**TG 16:0_22:6_24:1**

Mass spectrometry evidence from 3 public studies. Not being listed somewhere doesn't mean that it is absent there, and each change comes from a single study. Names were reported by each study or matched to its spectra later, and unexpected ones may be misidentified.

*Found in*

  skeletal muscle (Danio rerio)	1 study
  adipose tissue (Mus musculus)	1 study
  mPDAC1 cells (Mus musculus)	1 study
  pancreatic cancer cells (Mus musculus)	1 study

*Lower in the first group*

  tung oil-BSA vs fatty acid-free BSA, cells in TIFM, in mouse mPDAC1 pancreatic cancer cells cultured in TIFM (tumor interstitial fluid medium): 2.6x (n=3)
  lipid-depleted vs lipid-replete serum, in TIFM, in KrasG12D; Trp53-null mouse pancreatic ductal adenocarcinoma cells (mPDAC1) cultured in TIFM: 13x (n=3)
  lipid-depleted vs lipid-replete serum, in TIFM + arginine, in KrasG12D; Trp53-null mouse pancreatic ductal adenocarcinoma cells (mPDAC1) cultured in TIFM supplemented with 1.149 mM arginine: 3.2x (n=3)
  arginine supplementation (1.149 mM) vs none, in TIFM with lipid-replete serum, in KrasG12D; Trp53-null mouse pancreatic ductal adenocarcinoma cells (mPDAC1) cultured in TIFM supplemented with 1.149 mM arginine vs KrasG12D; Trp53-null mouse pancreatic ductal adenocarcinoma cells (mPDAC1) cultured in TIFM: 5.3x (n=3)